# XP_003123930.2 (lamin-B1), Sus scrofa

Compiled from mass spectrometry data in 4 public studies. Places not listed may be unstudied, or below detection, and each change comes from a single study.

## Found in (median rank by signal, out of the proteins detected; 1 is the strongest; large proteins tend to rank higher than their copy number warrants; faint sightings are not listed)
- heart [#260 of 1700 (1 study)]
- skeletal muscle (thigh) [#300 of 1700 (1 study)]
- maxillary alveolar bone [#160 of 430 (1 study)]
- skeletal muscle [#320 of 1800 (2 studies, 250 to 400)]
- skeletal muscle (upper arm) [#320 of 1600 (1 study)]
- mandibular alveolar bone [#190 of 400 (1 study)]
- muscle satellite cells [#510 of 2700 (1 study)]
- biceps femoris muscle [#470 of 910 (1 study)]
- triceps brachii muscle [#570 of 950 (1 study)]

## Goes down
- differentiated vs proliferating, DMD [satellite cells isolated from skeletal muscle of 3-day-old pigs and expanded in culture]: 1.5x (n=4)